## eif3l (Eukaryotic translation initiation factor 3 subunit L) in Xenopus tropicalis [A0A6I8PVS0]

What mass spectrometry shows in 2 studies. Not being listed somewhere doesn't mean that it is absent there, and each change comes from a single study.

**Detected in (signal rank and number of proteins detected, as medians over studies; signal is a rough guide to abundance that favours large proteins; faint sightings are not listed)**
- embryo — no. 220 of 1900 (1 study)
- toe tip with claw — no. 920 of 2100 (1 study)
- toe tip — no. 1100 of 2300 (1 study)
- back skin — no. 1100 of 2100 (1 study)